Proteins of Acidiphilium cryptum JF-5 grown anaerobically in FeTSB medium (rows 1–301 of 903)

Acidiphilium cryptum JF-5 is an acidophilic alphaproteobacterium from acidic mine environments that can reduce ferric iron. Here it was grown under anaerobic conditions in FeTSB medium, and whole-cell proteins were identified and counted by tandem mass spectrometry, as part of a multi-species collection of bacterial proteomes for training deep-learning peptide sequencing.

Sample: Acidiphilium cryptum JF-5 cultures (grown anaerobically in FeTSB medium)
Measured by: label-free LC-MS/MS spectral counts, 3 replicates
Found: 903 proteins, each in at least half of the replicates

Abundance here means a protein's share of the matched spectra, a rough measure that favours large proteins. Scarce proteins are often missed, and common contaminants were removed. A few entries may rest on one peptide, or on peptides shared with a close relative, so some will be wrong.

Gene or accession,Name,Abundance (%)
YP_001235093.1,monosaccharide-transporting ATPase (gi,3
YP_001235613.1,chaperonin GroEL (gi,2.8
YP_001235217.1,"cytochrome c, class I (gi",2.3
YP_001235614.1,co-chaperonin GroES (gi,2
YP_001233151.1,cold-shock DNA-binding domain-containing protein (gi,1.2
YP_001220216.1,"cytochrome c, class I (gi",0.99
YP_001234054.1,trigger factor (gi,0.98
YP_001234447.1,protease Do (gi,0.85
YP_001235068.1,elongation factor Tu (gi,0.85
YP_001235073.1,50S ribosomal protein L7/L12 (gi,0.84
YP_001236180.1,hypothetical protein Acry_3073 (gi,0.82
YP_001235907.1,Pyrrolo-quinoline quinone (gi,0.77
YP_001235359.1,PpiC-type peptidyl-prolyl cis-trans isomerase (gi,0.76
YP_001234187.1,extracellular ligand-binding receptor (gi,0.75
YP_001234819.1,elongation factor Ts (gi,0.75
YP_001234058.1,histone family protein DNA-binding protein (gi,0.74
YP_001234048.1,transcription elongation factor GreA (gi,0.73
YP_001233294.1,electron transfer flavoprotein subunit alpha (gi,0.7
YP_001233261.1,hypothetical protein Acry_0114 (gi,0.69
YP_001234770.1,molecular chaperone DnaK (gi,0.63
YP_001235556.1,surface antigen (D15) (gi,0.62
YP_001233784.1,"cytochrome c, class I (gi",0.59
YP_001233893.1,30S ribosomal protein S1 (gi,0.57
YP_001233508.1,hypothetical protein Acry_0364 (gi,0.56
YP_001233368.1,toluene tolerance family protein (gi,0.53
YP_001235557.1,outer membrane chaperone Skp (gi,0.52
YP_001234695.1,Pyrrolo-quinoline quinone (gi,0.51
YP_001235974.1,"cytochrome c, class I (gi",0.5
YP_001236112.1,extracellular solute-binding protein (gi,0.5
YP_001235088.1,carbon-monoxide dehydrogenase (gi,0.49
YP_001235118.1,hypothetical protein Acry_1999 (gi,0.47
YP_001234747.1,"2-oxoglutarate dehydrogenase, E2 subunit, dihydrolipoamide succinyltransferase (gi",0.47
YP_001234224.1,isocitrate lyase (gi,0.46
YP_001235664.1,ribosome recycling factor (gi,0.46
YP_001234753.1,gamma-glutamyltranspeptidase (gi,0.46
YP_001235989.1,signal-transduction protein (gi,0.46
YP_001233314.1,phosphopyruvate hydratase (gi,0.45
YP_001235930.1,pyruvate dehydrogenase complex dihydrolipoamide acetyltransferase (gi,0.45
YP_001236165.1,"glutamine synthetase, type I (gi",0.42
YP_001236008.1,TolB domain-containing protein (gi,0.42
YP_001233321.1,OmpA/MotB domain-containing protein (gi,0.41
YP_001233507.1,OmpA/MotB domain-containing protein (gi,0.39
YP_001220217.1,hypothetical protein Acry_3472 (gi,0.38
YP_001235322.1,extracellular ligand-binding receptor (gi,0.38
YP_001234805.1,F0F1 ATP synthase subunit beta (gi,0.38
YP_001233255.1,flagellin domain-containing protein (gi,0.37
YP_001235353.1,periplasmic binding protein/LacI transcriptional regulator (gi,0.37
YP_001220223.1,pyridoxine biosynthesis protein (gi,0.35
YP_001235357.1,beta-Ig-H3/fasciclin (gi,0.35
YP_001235370.1,acetyl-CoA acetyltransferase (gi,0.35
YP_001236204.1,"TonB-dependent receptor, plug (gi",0.35
YP_001233393.1,elongation factor G (gi,0.35
YP_001233813.1,OmpA/MotB domain-containing protein (gi,0.35
YP_001234161.1,transcription antitermination protein NusG (gi,0.34
YP_001233544.1,protein-disulfide isomerase-like protein (gi,0.34
YP_001236171.1,malate dehydrogenase (gi,0.34
YP_001235951.1,cold-shock DNA-binding domain-containing protein (gi,0.34
YP_001234798.1,50S ribosomal protein L25/general stress protein Ctc (gi,0.34
YP_001235596.1,Sel1 domain-containing protein (gi,0.34
YP_001235071.1,DNA-directed RNA polymerase subunit beta' (gi,0.32
YP_001233532.1,ribonuclease (gi,0.32
YP_001233513.1,polynucleotide phosphorylase/polyadenylase (gi,0.32
YP_001234749.1,succinyl-CoA synthetase subunit alpha (gi,0.32
YP_001235971.1,OmpA/MotB domain-containing protein (gi,0.32
YP_001234041.1,carboxyl-terminal protease (gi,0.31
YP_001234120.1,extracellular solute-binding protein (gi,0.31
YP_001233302.1,phasin family protein (gi,0.31
YP_001235929.1,pyruvate dehydrogenase subunit beta (gi,0.31
YP_001233359.1,aconitate hydratase (gi,0.3
YP_001235121.1,TrpR binding protein WrbA (gi,0.29
YP_001234583.1,thioredoxin (gi,0.29
YP_001233610.1,2-dehydro-3-deoxyphosphogluconate aldolase (gi,0.29
YP_001234829.1,elongation factor P (gi,0.29
YP_001234755.1,signal-transduction protein (gi,0.29
YP_001235245.1,thioredoxin domain-containing protein (gi,0.29
YP_001235271.1,30S ribosomal protein S16 (gi,0.28
YP_001235042.1,DNA-directed RNA polymerase subunit alpha (gi,0.28
YP_001235712.1,ABC-type sugar transport system periplasmic component-like protein (gi,0.27
YP_001233327.1,hypothetical protein Acry_0180 (gi,0.27
YP_001235218.1,hypothetical protein Acry_2100 (gi,0.27
YP_001233383.1,hypothetical protein Acry_0236 (gi,0.26
YP_001234373.1,malate synthase G (gi,0.26
YP_001233496.1,hypothetical protein Acry_0352 (gi,0.26
YP_001233504.1,extracellular ligand-binding receptor (gi,0.26
YP_001233225.1,carbon-monoxide dehydrogenase (gi,0.26
YP_001234152.1,hypothetical protein Acry_1016 (gi,0.26
YP_001235732.1,endoribonuclease L-PSP (gi,0.26
YP_001234910.1,preprotein translocase subunit SecB (gi,0.26
YP_001233890.1,Pyrrolo-quinoline quinone (gi,0.25
YP_001220071.1,CRISPR-associated Cse4 family protein (gi,0.25
YP_001235055.1,50S ribosomal protein L24 (gi,0.25
YP_001236175.1,hypothetical protein Acry_3068 (gi,0.25
YP_001234897.1,NifU domain-containing protein (gi,0.25
YP_001235590.1,hypothetical protein Acry_2479 (gi,0.25
YP_001235735.1,PpiC-type peptidyl-prolyl cis-trans isomerase (gi,0.25
YP_001235157.1,single-strand binding protein (gi,0.25
YP_001234803.1,F0F1 ATP synthase subunit alpha (gi,0.24
YP_001233286.1,MltA domain-containing protein (gi,0.24
YP_001234600.1,flagellar motor switch protein FliN (gi,0.24
YP_001234665.1,hypothetical protein Acry_1538 (gi,0.23
YP_001235047.1,50S ribosomal protein L15 (gi,0.23
YP_001234441.1,nucleoside-diphosphate kinase (gi,0.23
YP_001235908.1,"cytochrome c, class I (gi",0.23
YP_001234654.1,acyl carrier protein (gi,0.22
YP_001235035.1,phosphate ABC transporter periplasmic phosphate-binding protein (gi,0.22
YP_001233324.1,ethyl tert-butyl ether degradation EthD (gi,0.22
YP_001235054.1,50S ribosomal protein L5 (gi,0.22
YP_001233372.1,translation initiation factor IF-2 (gi,0.22
YP_001235759.1,RND family efflux transporter MFP subunit (gi,0.22
YP_001235074.1,50S ribosomal protein L10 (gi,0.21
YP_001235363.1,30S ribosomal protein S9 (gi,0.21
YP_001233772.1,hypothetical protein Acry_0631 (gi,0.21
YP_001233632.1,hypothetical protein Acry_0489 (gi,0.21
YP_001234661.1,putative lipoprotein-like protein (gi,0.21
YP_001234904.1,hypothetical protein Acry_1782 (gi,0.21
YP_001233576.1,hypothetical protein Acry_0432 (gi,0.2
YP_001235092.1,ABC transporter-like protein (gi,0.2
YP_001233602.1,extracellular solute-binding protein (gi,0.2
YP_001235776.1,BolA family protein (gi,0.2
YP_001234944.1,,0.2
YP_001233706.1,RND efflux system outer membrane lipoprotein (gi,0.2
YP_001233988.1,branched-chain amino acid aminotransferase (gi,0.2
YP_001235171.1,hypothetical protein Acry_2052 (gi,0.2
YP_001233161.1,hypothetical protein Acry_0013 (gi,0.2
YP_001234771.1,GrpE protein HSP-70 cofactor (gi,0.2
YP_001234156.1,tryptophanyl-tRNA synthetase (gi,0.2
YP_001234892.1,MucR family transcriptional regulator (gi,0.19
YP_001233295.1,electron transfer flavoprotein subunit beta (gi,0.19
YP_001235599.1,inorganic pyrophosphatase (gi,0.19
YP_001236114.1,molybdopterin binding aldehyde oxidase and xanthine dehydrogenase (gi,0.19
YP_001233566.1,hypothetical protein Acry_0422 (gi,0.19
YP_001234806.1,ATP synthase F1 subunit epsilon (gi,0.19
YP_001235148.1,isocitrate dehydrogenase (gi,0.19
YP_001233682.1,extracellular solute-binding protein (gi,0.19
YP_001234814.1,TRAP dicarboxylate transporter subunit DctP (gi,0.19
YP_001235948.1,phasin family protein (gi,0.19
YP_001234407.1,bifunctional transaldolase/phosoglucose isomerase (gi,0.18
YP_001233166.1,acireductone dioxygenase (gi,0.18
YP_001234726.1,ABC-type sugar transport system periplasmic component-like protein (gi,0.18
YP_001234987.1,extracellular ligand-binding receptor (gi,0.18
YP_001235960.1,hypothetical protein Acry_2851 (gi,0.18
YP_001233625.1,extracellular ligand-binding receptor (gi,0.18
YP_001234884.1,RNA chaperone Hfq (gi,0.18
YP_001234750.1,succinyl-CoA synthetase subunit beta (gi,0.17
YP_001235576.1,heavy metal transport/detoxification protein (gi,0.17
YP_001235075.1,50S ribosomal protein L1 (gi,0.17
YP_001234356.1,transcription termination factor Rho (gi,0.17
YP_001235562.1,lactoylglutathione lyase (gi,0.17
YP_001236203.1,extracellular ligand-binding receptor (gi,0.17
YP_001235072.1,DNA-directed RNA polymerase subunit beta (gi,0.17
YP_001233492.1,rhodanese domain-containing protein (gi,0.17
YP_001235142.1,hypothetical protein Acry_2023 (gi,0.17
YP_001235298.1,carboxymethylenebutenolidase (gi,0.17
YP_001235777.1,glutaredoxin-like protein (gi,0.17
YP_001236198.1,CarD family transcriptional regulator (gi,0.16
YP_001234907.1,C69 family peptidase (gi,0.16
YP_001236166.1,nitrogen regulatory protein P-II (gi,0.16
YP_001235715.1,periplasmic binding protein/LacI transcriptional regulator (gi,0.16
YP_001235513.1,cupin (gi,0.16
YP_001233901.1,hypothetical protein Acry_0762 (gi,0.16
YP_001233488.1,rhodanese domain-containing protein (gi,0.16
YP_001234565.1,DNA polymerase III subunit beta (gi,0.16
YP_001235241.1,serine hydroxymethyltransferase (gi,0.16
YP_001235170.1,hypothetical protein Acry_2051 (gi,0.16
YP_001234438.1,hypothetical protein Acry_1308 (gi,0.16
YP_001234378.1,polypeptide-transport-associated domain-containing protein (gi,0.16
YP_001234102.1,thiamine biosynthesis protein ThiC (gi,0.16
YP_001234522.1,RND family efflux transporter MFP subunit (gi,0.15
YP_001233223.1,2Fe-2S iron-sulfur cluster binding domain-containing protein (gi,0.15
YP_001234057.1,ATP-dependent protease La (gi,0.15
YP_001234454.1,2-alkenal reductase (gi,0.15
YP_001235066.1,50S ribosomal protein L3 (gi,0.15
YP_001234896.1,hypothetical protein Acry_1774 (gi,0.15
YP_001235221.1,O-acetylhomoserine/O-acetylserine sulfhydrylase (gi,0.15
YP_001234864.1,Pyrrolo-quinoline quinone (gi,0.15
YP_001235654.1,hypothetical protein Acry_2544 (gi,0.14
YP_001235273.1,NAD(P)(+) transhydrogenase (gi,0.14
YP_001235045.1,adenylate kinase (gi,0.14
YP_001235058.1,50S ribosomal protein L29 (gi,0.14
YP_001234453.1,hypothetical protein Acry_1323 (gi,0.14
YP_001235882.1,fumarylacetoacetate (FAA) hydrolase family protein (gi,0.14
YP_001235385.1,FeS assembly ATPase SufC (gi,0.14
YP_001233395.1,Serine-type D-Ala-D-Ala carboxypeptidase (gi,0.14
YP_001234775.1,hypothetical protein Acry_1651 (gi,0.14
YP_001236181.1,"virulence protein, SciE type (gi",0.14
YP_001235523.1,chromosome partitioning ATPase (gi,0.14
YP_001235065.1,50S ribosomal protein L4 (gi,0.14
YP_001233594.1,two component transcriptional regulator (gi,0.14
YP_001236057.1,peroxidase (gi,0.13
YP_001234009.1,aspartyl/glutamyl-tRNA amidotransferase subunit A (gi,0.13
YP_001234011.1,Holliday junction resolvase YqgF (gi,0.13
YP_001234782.1,extracellular solute-binding protein (gi,0.13
YP_001235275.1,NAD(P) transhydrogenase subunit alpha (gi,0.13
YP_001233463.1,ABC-type sugar transport system periplasmic component-like protein (gi,0.13
YP_001235082.1,hypothetical protein Acry_1962 (gi,0.13
YP_001235863.1,acetoacetyl-CoA reductase (gi,0.13
YP_001234748.1,"2-oxoglutarate dehydrogenase, E1 subunit (gi",0.13
YP_001233536.1,phosphoribosylformylglycinamidine synthase PurS (gi,0.13
YP_001234818.1,30S ribosomal protein S2 (gi,0.13
YP_001234955.1,toluene tolerance family protein (gi,0.13
YP_001236132.1,hypothetical protein Acry_3023 (gi,0.12
YP_001234564.1,acetyl-CoA hydrolase (gi,0.12
YP_001235705.1,sugar ABC transporter periplasmic protein (gi,0.12
YP_001236194.1,heat shock protein 90 (gi,0.12
YP_001233370.1,transcription elongation factor NusA (gi,0.12
YP_001233562.1,MarR family transcriptional regulator (gi,0.12
YP_001233673.1,DNA-directed RNA polymerase subunit omega (gi,0.12
YP_001234427.1,"fructose 1,6-bisphosphatase II (gi",0.12
YP_001234839.1,"peptidase T2, asparaginase 2 (gi",0.12
YP_001233586.1,30S ribosomal protein S15 (gi,0.12
YP_001236140.1,bifunctional enoyl-CoA hydratase/phosphate acetyltransferase (gi,0.11
YP_001235817.1,response regulator receiver protein (gi,0.11
YP_001233305.1,hypothetical protein Acry_0158 (gi,0.11
YP_001234358.1,S-adenosyl-L-homocysteine hydrolase (gi,0.11
YP_001235268.1,50S ribosomal protein L19 (gi,0.11
YP_001236005.1,hypothetical protein Acry_2896 (gi,0.11
YP_001236068.1,hypothetical protein Acry_2959 (gi,0.11
YP_001233164.1,twin arginine-targeting protein translocase (gi,0.11
YP_001235589.1,alcohol dehydrogenase (gi,0.11
YP_001233761.1,2-methylcitrate dehydratase (gi,0.11
YP_001234637.1,50S ribosomal protein L9 (gi,0.11
YP_001234063.1,NADH-quinone oxidoreductase subunit E (gi,0.11
YP_001234732.1,hypothetical protein Acry_1607 (gi,0.11
YP_001236211.1,30S ribosomal protein S20 (gi,0.11
YP_001234802.1,ATP synthase F1 subunit delta (gi,0.11
YP_001235048.1,50S ribosomal protein L30 (gi,0.11
YP_001234694.1,"cytochrome c, class I (gi",0.11
YP_001235384.1,FeS assembly protein SufD (gi,0.11
YP_001233573.1,alcohol dehydrogenase (gi,0.11
YP_001233420.1,phosphatase-like protein (gi,0.11
YP_001236177.1,ImpA domain-containing protein (gi,0.11
YP_001233169.1,XRE family transcriptional regulator (gi,0.11
YP_001233823.1,extracellular solute-binding protein (gi,0.11
YP_001235809.1,hypothetical protein Acry_2699 (gi,0.11
YP_001234796.1,OstA family protein (gi,0.11
YP_001235676.1,extracellular solute-binding protein (gi,0.1
YP_001235812.1,50S ribosomal protein L28 (gi,0.1
YP_001235763.1,XRE family transcriptional regulator (gi,0.1
YP_001234157.1,phosphomannomutase (gi,0.1
YP_001234216.1,hypothetical protein Acry_1082 (gi,0.1
YP_001236099.1,methyl-accepting chemotaxis sensory transducer (gi,0.1
YP_001235064.1,50S ribosomal protein L23 (gi,0.1
YP_001235050.1,50S ribosomal protein L18 (gi,0.1
YP_001234496.1,periplasmic binding protein/LacI transcriptional regulator (gi,0.1
YP_001234197.1,periplasmic binding protein/LacI transcriptional regulator (gi,0.1
YP_001233414.1,MerR family transcriptional regulator (gi,0.1
YP_001233894.1,DNA uptake lipoprotein-like protein (gi,0.1
YP_001235207.1,OmpA/MotB domain-containing protein (gi,0.1
YP_001233419.1,SmpA/OmlA domain-containing protein (gi,0.1
YP_001235236.1,"6,7-dimethyl-8-ribityllumazine synthase (gi",0.1
YP_001233975.1,hypothetical protein Acry_0837 (gi,0.1
YP_001234055.1,ATP-dependent Clp protease proteolytic subunit (gi,0.1
YP_001233608.1,glucose-6-phosphate 1-dehydrogenase (gi,0.099
YP_001233836.1,hypothetical protein Acry_0696 (gi,0.098
YP_001234351.1,"glyceraldehyde-3-phosphate dehydrogenase, type I (gi",0.098
YP_001235225.1,CsbD family protein (gi,0.097
YP_001235133.1,sigma 54 modulation protein/ribosomal protein S30EA (gi,0.097
YP_001234010.1,glutamyl-tRNA(Gln) amidotransferase subunit C (gi,0.097
YP_001236072.1,polysaccharide export protein (gi,0.096
YP_001235372.1,3-oxoacid CoA-transferase subunit B (gi,0.096
YP_001235669.1,ketol-acid reductoisomerase (gi,0.096
YP_001233224.1,molybdopterin binding aldehyde oxidase and xanthine dehydrogenase (gi,0.095
YP_001234903.1,TolC family type I secretion outer membrane protein (gi,0.095
YP_001235726.1,dihydroxyacetone kinase subunit DhaK (gi,0.095
YP_001234857.1,short-chain dehydrogenase/reductase SDR (gi,0.095
YP_001234854.1,citrate synthase I (gi,0.095
YP_001235243.1,hypothetical protein Acry_2125 (gi,0.094
YP_001234330.1,exodeoxyribonuclease VII small subunit (gi,0.094
YP_001234974.1,periplasmic binding protein/LacI transcriptional regulator (gi,0.094
YP_001234849.1,deoxyuridine 5'-triphosphate nucleotidohydrolase (gi,0.094
YP_001235076.1,50S ribosomal protein L11 (gi,0.094
YP_001233178.1,cytidylate kinase (gi,0.093
YP_001235402.1,acetate--CoA ligase (gi,0.093
YP_001234091.1,putative transcriptional regulator (gi,0.093
YP_001220299.1,hypothetical protein Acry_3559 (gi,0.092
YP_001234876.1,hypothetical protein Acry_1753 (gi,0.092
YP_001235760.1,D-3-phosphoglycerate dehydrogenase (gi,0.091
YP_001233646.1,periplasmic binding protein/LacI transcriptional regulator (gi,0.09
YP_001234334.1,"3'(2'),5'-bisphosphate nucleotidase (gi",0.09
YP_001220337.1,"transcriptional regulator/antitoxin, MazE (gi",0.09
YP_001235915.1,molybdenum cofactor biosynthesis protein B (gi,0.09
YP_001234521.1,rhodanese domain-containing protein (gi,0.09
YP_001234350.1,transketolase (gi,0.089
YP_001235067.1,30S ribosomal protein S10 (gi,0.089
YP_001235491.1,"acetyl-CoA carboxylase, biotin carboxyl carrier protein (gi",0.089
YP_001234972.1,catalase/peroxidase HPI (gi,0.088
YP_001235591.1,CHRD domain-containing protein (gi,0.088
YP_001233613.1,carbon monoxide dehydrogenase subunit G (gi,0.087
YP_001233191.1,gluconate 2-dehydrogenase (gi,0.087
YP_001234459.1,tryptophan synthase subunit alpha (gi,0.086
YP_001235463.1,globin (gi,0.086
YP_001233909.1,pterin-4-alpha-carbinolamine dehydratase (gi,0.085
YP_001233369.1,hypothetical protein Acry_0222 (gi,0.085
YP_001234189.1,S-adenosylmethionine synthetase (gi,0.085
YP_001235025.1,redoxin domain-containing protein (gi,0.083
YP_001234746.1,dihydrolipoamide dehydrogenase (gi,0.083
YP_001235078.1,aldo/keto reductase (gi,0.083
YP_001235069.1,30S ribosomal protein S7 (gi,0.083
YP_001233315.1,endoribonuclease L-PSP (gi,0.082
YP_001234272.1,ABC-type sugar transport system periplasmic component-like protein (gi,0.082
YP_001233667.1,hypothetical protein Acry_0524 (gi,0.082

Several class I cytochromes c and pyrroloquinoline quinone proteins rank high, consistent with an active periplasmic electron transport chain. Outer membrane and envelope proteins (OmpA/MotB-domain proteins, the D15 surface antigen, Skp, TolB-domain protein) and sugar transport components are also prominent.